## QARS1 glutamine--tRNA ligase in Felis catus

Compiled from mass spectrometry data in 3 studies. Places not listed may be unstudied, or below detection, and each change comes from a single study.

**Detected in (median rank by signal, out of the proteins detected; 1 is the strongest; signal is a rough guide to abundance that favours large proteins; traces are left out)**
  renal cortex | rank 1200 of 2600 (1 study)
  renal medulla | rank 1400 of 2400 (1 study)
  oocytes | rank 1600 of 3200 (1 study)
  skeletal muscle | rank 1400 of 2100 (1 study)